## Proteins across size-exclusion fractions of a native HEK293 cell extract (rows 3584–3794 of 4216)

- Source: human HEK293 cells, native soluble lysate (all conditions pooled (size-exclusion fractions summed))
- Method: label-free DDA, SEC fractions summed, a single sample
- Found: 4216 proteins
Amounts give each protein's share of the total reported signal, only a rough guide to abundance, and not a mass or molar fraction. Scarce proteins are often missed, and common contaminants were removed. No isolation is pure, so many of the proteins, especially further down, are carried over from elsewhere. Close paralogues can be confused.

GOLPH3L [Q9H4A5]: 4.7 ppm, known location: Golgi; CHMP7 [Q8WUX9]: 4.7 ppm, known location: cytoplasm and nucleus; NOL9 [Q5SY16]: 4.7 ppm, known location: nucleus and nucleolus; RANGRF [Q9HD47]: 4.7 ppm, known location: nucleus and cytoplasm; OVCA2 [Q8WZ82]: 4.7 ppm; ANK3 [Q12955]: 4.7 ppm, known location: cytoplasm and cytoskeleton; COMMD2 [Q86X83]: 4.7 ppm, known location: cytoplasm; RRM2B [Q7LG56]: 4.7 ppm, known location: cytoplasm and nucleus; DVL2 [O14641]: 4.7 ppm, known location: cell membrane and cytoplasm; NFKBIB [Q15653]: 4.6 ppm, known location: cytoplasm and nucleus; NFYB [P25208]: 4.6 ppm, known location: nucleus.
GGA2 [Q9UJY4]: 4.6 ppm, known location: Golgi and endosome membrane; CREG1 [O75629]: 4.6 ppm, known location: secreted; SLC35F2 [Q8IXU6]: 4.6 ppm, known location: membrane; ANKRD52 [Q8NB46]: 4.6 ppm; KIAA1143 [Q96AT1]: 4.6 ppm; BRD3 [Q15059]: 4.6 ppm, known location: nucleus and chromosome; RAB34 [Q9BZG1]: 4.6 ppm, known location: cytoplasm and Golgi; ACTR5 [Q9H9F9]: 4.6 ppm, known location: nucleus and cytoplasm; AKAP8L [Q9ULX6]: 4.6 ppm, known location: nucleus and pml body; PURB [Q96QR8]: 4.6 ppm, known location: nucleus; HPCAL1/HPCA/NCALD [P37235]: 4.5 ppm, known location: membrane.
TRIP10 [Q15642]: 4.5 ppm, known location: cytoplasm and cytoskeleton; TSR1 [Q2NL82]: 4.5 ppm, known location: nucleus and nucleolus; RINT1 [Q6NUQ1]: 4.5 ppm, known location: cytoplasm and endoplasmic reticulum; BORCS5 [Q969J3]: 4.5 ppm, known location: lysosome; SLC25A15 [Q9Y619]: 4.5 ppm, known location: mitochondrion; GHDC [Q8N2G8]: 4.5 ppm, known location: endoplasmic reticulum and nucleus; CUX1 [Q13948]: 4.5 ppm, known location: Golgi; CD44 [P16070]: 4.5 ppm, known location: cell membrane and cell projection; C11orf68 [Q9H3H3]: 4.5 ppm; DENND10/DENND10P1 [Q8TCE6]: 4.5 ppm, known location: late endosome; PCYT1A/PCYT1B [P49585]: 4.5 ppm, known location: cytoplasm and cytosol.
DHODH [Q02127]: 4.5 ppm, known location: mitochondrion; NOC2L [Q9Y3T9]: 4.5 ppm, known location: nucleus and nucleoplasm; NFXL1 [Q6ZNB6]: 4.5 ppm, known location: membrane; FTH1 [P02794]: 4.5 ppm, known location: cytoplasm and lysosome; PSMC3IP [Q9P2W1]: 4.4 ppm, known location: nucleus; NUDT10 [Q8NFP7]: 4.4 ppm, known location: cytoplasm; DDX52 [Q9Y2R4]: 4.4 ppm, known location: nucleus and nucleolus; BCL2L13 [Q9BXK5]: 4.4 ppm, known location: mitochondrion and nucleus; DGLUCY [Q7Z3D6]: 4.4 ppm, known location: mitochondrion; TP53 [P04637]: 4.4 ppm, known location: cytoplasm and nucleus; TPBG [Q13641]: 4.4 ppm, known location: cell membrane.
TMED8 [Q6PL24]: 4.3 ppm; WBP4 [O75554]: 4.3 ppm, known location: nucleus; FOXK2 [Q01167]: 4.3 ppm, known location: nucleus and cytoplasm; UACA [Q9BZF9]: 4.3 ppm, known location: nucleus and cytoplasm; CUL4A [Q13619]: 4.3 ppm; LLPH [Q9BRT6]: 4.3 ppm, known location: nucleus and nucleolus; ADNP [Q9H2P0]: 4.3 ppm, known location: nucleus and chromosome; C1orf122 [Q6ZSJ8]: 4.3 ppm; COQ3 [Q9NZJ6]: 4.3 ppm, known location: mitochondrion; UBE2D1/UBE2D4 [P51668]: 4.3 ppm, known location: cytoplasm; TRRAP [Q9Y4A5]: 4.3 ppm, known location: nucleus.
PNISR [Q8TF01]: 4.3 ppm, known location: nucleus; CENPE [Q02224]: 4.3 ppm, known location: chromosome and centromere; NUDT16L1 [Q9BRJ7]: 4.3 ppm, known location: nucleus; KIF3A [Q9Y496]: 4.2 ppm, known location: cytoplasm and cytoskeleton; ANKLE2 [Q86XL3]: 4.2 ppm, known location: endoplasmic reticulum; RILPL1 [Q5EBL4]: 4.2 ppm, known location: cytoplasm and cytosol; NUDT12 [Q9BQG2]: 4.2 ppm, known location: cytoplasm and peroxisome; FHIT [P49789]: 4.2 ppm, known location: cytoplasm and mitochondrion; PPP6R1 [Q9UPN7]: 4.2 ppm, known location: cytoplasm; ITGA5 [P08648]: 4.2 ppm, known location: cell membrane and cell junction; ZFPL1 [O95159]: 4.2 ppm, known location: Golgi.
MTRF1L [Q9UGC7]: 4.2 ppm, known location: mitochondrion; FSTL1 [Q12841]: 4.2 ppm, known location: secreted; PDPR [Q8NCN5]: 4.2 ppm, known location: mitochondrion; DIDO1 [Q9BTC0]: 4.2 ppm, known location: cytoplasm and nucleus; DPF2 [Q92785]: 4.2 ppm, known location: nucleus and cytoplasm; BNIP2/ATCAY [Q12982]: 4.1 ppm, known location: cytoplasm and perinuclear region; TRMT13 [Q9NUP7]: 4.1 ppm; MARS2 [Q96GW9]: 4.1 ppm, known location: mitochondrion; KDM6A/UTY [O15550]: 4.1 ppm, known location: nucleus; TDRKH [Q9Y2W6]: 4.1 ppm, known location: cytoplasm and mitochondrion; THYN1 [Q9P016]: 4.1 ppm, known location: nucleus.
BCKDK [O14874]: 4.1 ppm, known location: mitochondrion; FTSJ3 [Q8IY81]: 4.1 ppm, known location: nucleus and nucleolus; ACSS3 [Q9H6R3]: 4.1 ppm, known location: mitochondrion; GOLGA7 [Q7Z5G4]: 4.1 ppm, known location: Golgi; SEPTIN10 [Q9P0V9]: 4.1 ppm, known location: cytoplasm and cytoskeleton; NABP2 [Q9BQ15]: 4.1 ppm, known location: nucleus; MTMR9 [Q96QG7]: 4.1 ppm, known location: cytoplasm and cell projection; NELFE [P18615]: 4.1 ppm, known location: nucleus and chromosome; SLC1A3 [P43003]: 4 ppm, known location: cell membrane; RABGAP1L [Q5R372]: 4 ppm, known location: cytoplasmic vesicle and early endosome; BORCS7 [Q96B45]: 4 ppm, known location: lysosome.
CDAN1 [Q8IWY9]: 4 ppm, known location: cytoplasm and nucleus; ENDOD1 [O94919]: 4 ppm, known location: secreted; DHX16 [O60231]: 4 ppm, known location: nucleus and nucleoplasm; USE1 [Q9NZ43]: 3.9 ppm, known location: endoplasmic reticulum; NUP85 [Q9BW27]: 3.9 ppm, known location: nucleus and nuclear pore complex; MBOAT7 [Q96N66]: 3.9 ppm, known location: endoplasmic reticulum; COL4A1/COL4A5 [P02462]: 3.9 ppm, known location: secreted and extracellular space; EIF4EBP1 [Q13541]: 3.9 ppm, known location: cytoplasm and nucleus; RBM38/RBM24 [Q9H0Z9]: 3.9 ppm, known location: cytoplasm and cytosol; ZBTB8OS [Q8IWT0]: 3.9 ppm; NRP1 [O14786]: 3.8 ppm, known location: secreted and mitochondrion.
EPN2 [O95208]: 3.8 ppm, known location: cytoplasm and cytoplasmic vesicle; TBC1D9B [Q66K14]: 3.8 ppm, known location: membrane; GALK2 [Q01415]: 3.8 ppm; AGA [P20933]: 3.8 ppm, known location: lysosome; TAF10 [Q12962]: 3.8 ppm, known location: nucleus; DHRS7B [Q6IAN0]: 3.8 ppm, known location: endoplasmic reticulum; TTI1 [O43156]: 3.8 ppm, known location: cytoplasm; SSRP1 [Q08945]: 3.8 ppm, known location: nucleus and nucleolus; SREK1 [Q8WXA9]: 3.8 ppm, known location: nucleus; FAM107B [Q9H098]: 3.8 ppm; PIGR [P01833]: 3.8 ppm, known location: cell membrane and secreted.
POLR2I [P36954]: 3.8 ppm, known location: nucleus and nucleolus; BECN1 [Q14457]: 3.8 ppm, known location: cytoplasm and Golgi; NRM [Q8IXM6]: 3.8 ppm, known location: nucleus; HOOK3 [Q86VS8]: 3.8 ppm, known location: cytoplasm and cytoskeleton; ANKRD40 [Q6AI12]: 3.8 ppm; TRAPPC4 [Q9Y296]: 3.8 ppm, known location: postsynaptic cell membrane and Golgi; PXN [P49023]: 3.7 ppm, known location: cytoplasm and cytoskeleton; MFN1 [Q8IWA4]: 3.7 ppm, known location: mitochondrion and cytoplasm; BTN2A1 [Q7KYR7]: 3.7 ppm, known location: membrane; METTL3 [Q86U44]: 3.7 ppm, known location: nucleus and cytoplasm; ZWILCH [Q9H900]: 3.7 ppm, known location: chromosome and centromere.
COA1 [Q9GZY4]: 3.7 ppm, known location: mitochondrion; RALGAPA1 [Q6GYQ0]: 3.7 ppm, known location: cytoplasm and nucleus; MTMR14 [Q8NCE2]: 3.7 ppm, known location: cytoplasm; PIR [O00625]: 3.7 ppm, known location: nucleus and cytoplasm; SIRT6 [Q8N6T7]: 3.7 ppm, known location: nucleus and chromosome; PRKAR2B [P31323]: 3.7 ppm, known location: cytoplasm and cell membrane; TBC1D5 [Q92609]: 3.7 ppm, known location: endosome membrane and cytoplasmic vesicle; LHPP [Q9H008]: 3.7 ppm, known location: cytoplasm and nucleus; NUP98 [P52948]: 3.7 ppm, known location: nucleus and nuclear pore complex; RIMOC1 [A6NDU8]: 3.7 ppm, known location: cytoplasm and cytosol; LRRFIP2 [Q9Y608]: 3.7 ppm.
ENPP1 [P22413]: 3.7 ppm, known location: cell membrane and basolateral cell membrane; GFER [P55789]: 3.7 ppm, known location: mitochondrion and cytoplasm; ANO6 [Q4KMQ2]: 3.7 ppm, known location: cell membrane; FNBP4 [Q8N3X1]: 3.7 ppm; RIPOR1 [Q6ZS17]: 3.7 ppm, known location: cytoplasm and Golgi; TAF9B/TAF9 [Q9HBM6]: 3.7 ppm, known location: nucleus; TRMT10A [Q8TBZ6]: 3.7 ppm, known location: nucleus and nucleolus; PALD1 [Q9ULE6]: 3.7 ppm, known location: cytoplasm and cytosol; SUPT16H [Q9Y5B9]: 3.7 ppm, known location: nucleus and chromosome; SKA3 [Q8IX90]: 3.6 ppm, known location: cytoplasm and cytoskeleton; CENPM [Q9NSP4]: 3.6 ppm, known location: nucleus and cytoplasm.
VPS35L [Q7Z3J2]: 3.6 ppm, known location: membrane and endosome; CUSTOS [Q96C57]: 3.6 ppm, known location: nucleus; TTC33 [Q6PID6]: 3.6 ppm; HAUS3 [Q68CZ6]: 3.6 ppm, known location: cytoplasm and cytoskeleton; RAB8B [Q92930]: 3.6 ppm, known location: cell membrane and cytoplasmic vesicle; WASL [O00401]: 3.6 ppm, known location: cytoplasm and cytoskeleton; C2orf76 [Q3KRA6]: 3.6 ppm; TSEN54 [Q7Z6J9]: 3.6 ppm, known location: nucleus and nucleolus; S100A9 [P06702]: 3.5 ppm, known location: secreted and cytoplasm; CAND2 [O75155]: 3.5 ppm, known location: nucleus; CGGBP1 [Q9UFW8]: 3.5 ppm, known location: nucleus.
RCCD1 [A6NED2]: 3.5 ppm, known location: chromosome; ERAP1 [Q9NZ08]: 3.5 ppm, known location: endoplasmic reticulum; ADAM9 [Q13443]: 3.5 ppm, known location: cell membrane and secreted; RTL8C/RTL8A [A6ZKI3]: 3.5 ppm; ZNF330 [Q9Y3S2]: 3.5 ppm, known location: nucleus and nucleolus; EFNB2 [P52799]: 3.5 ppm, known location: cell membrane and cell junction; ARAP1 [Q96P48]: 3.5 ppm, known location: cytoplasm and Golgi; MTMR1 [Q13613]: 3.5 ppm, known location: cell membrane and cytoplasm; NISCH [Q9Y2I1]: 3.5 ppm, known location: cell membrane and cytoplasm; HAUS8 [Q9BT25]: 3.4 ppm, known location: cytoplasm and cytoskeleton; PTCD1 [O75127]: 3.4 ppm, known location: mitochondrion.
SNX18 [Q96RF0]: 3.4 ppm, known location: endomembrane system and endosome membrane; POLE4 [Q9NR33]: 3.4 ppm, known location: nucleus; SDE2 [Q6IQ49]: 3.4 ppm, known location: nucleus and cytoplasm; SCFD2 [Q8WU76]: 3.4 ppm; FBXO7 [Q9Y3I1]: 3.4 ppm, known location: cytoplasm and nucleus; CIP2A [Q8TCG1]: 3.4 ppm, known location: cytoplasm and chromosome; SURF1 [Q15526]: 3.4 ppm, known location: mitochondrion; GEMIN2 [O14893]: 3.4 ppm, known location: nucleus and gem; SELENOI [Q9C0D9]: 3.4 ppm, known location: endoplasmic reticulum; CWC15 [Q9P013]: 3.4 ppm, known location: nucleus; ASL [P04424]: 3.4 ppm.
MMACHC [Q9Y4U1]: 3.4 ppm, known location: cytoplasm and cytosol; VPS37B [Q9H9H4]: 3.4 ppm, known location: late endosome membrane; MZT2B/MZT2A [Q6NZ67]: 3.4 ppm, known location: cytoplasm and cytoskeleton; NMT2 [O60551]: 3.4 ppm, known location: cytoplasm and membrane; COL14A1 [Q05707]: 3.4 ppm, known location: secreted and extracellular space; TXNL4B [Q9NX01]: 3.3 ppm, known location: nucleus; SMAP2 [Q8WU79]: 3.3 ppm, known location: cytoplasm; MYO5C [Q9NQX4]: 3.3 ppm; MKLN1 [Q9UL63]: 3.3 ppm, known location: cytoplasm and cytosol; BSDC1 [Q9NW68]: 3.3 ppm; HECTD4 [Q9Y4D8]: 3.3 ppm, known location: membrane.
PRKG1 [Q13976]: 3.3 ppm, known location: cytoplasm; MPHOSPH6 [Q99547]: 3.3 ppm, known location: nucleus and nucleolus; RAB13 [P51153]: 3.3 ppm, known location: cell membrane and cytoplasmic vesicle membrane; VPS16 [Q9H269]: 3.3 ppm, known location: late endosome membrane and lysosome; RAB3IP [Q96QF0]: 3.3 ppm, known location: cytoplasm and nucleus; FECH [P22830]: 3.3 ppm, known location: mitochondrion; HERC2 [O95714]: 3.3 ppm, known location: cytoplasm and cytoskeleton; TSEN34 [Q9BSV6]: 3.2 ppm, known location: nucleus and nucleolus; NAPRT [Q6XQN6]: 3.2 ppm, known location: cytoplasm and cytosol; OTUB2 [Q96DC9]: 3.2 ppm; MLYCD [O95822]: 3.2 ppm, known location: cytoplasm and mitochondrion.
ADAT3 [Q96EY9]: 3.2 ppm; IGSF8 [Q969P0]: 3.2 ppm, known location: cell membrane; ALYREF [Q86V81]: 3.2 ppm, known location: nucleus and cytoplasm; KHDC4 [Q7Z7F0]: 3.2 ppm, known location: nucleus and cytoplasm; DMAP1 [Q9NPF5]: 3.2 ppm, known location: nucleus and cytoplasm; TIPIN [Q9BVW5]: 3.2 ppm, known location: cytoplasm and nucleus; DPY19L3 [Q6ZPD9]: 3.2 ppm, known location: endoplasmic reticulum; PARG [Q86W56]: 3.2 ppm, known location: nucleus and cytoplasm; RNF113A [O15541]: 3.1 ppm, known location: nucleus; LANCL2 [Q9NS86]: 3.1 ppm, known location: nucleus and cytoplasm; MAP1A [P78559]: 3.1 ppm, known location: cytoplasm and cytoskeleton.
SUOX [P51687]: 3.1 ppm, known location: mitochondrion; ASMTL [O95671]: 3.1 ppm.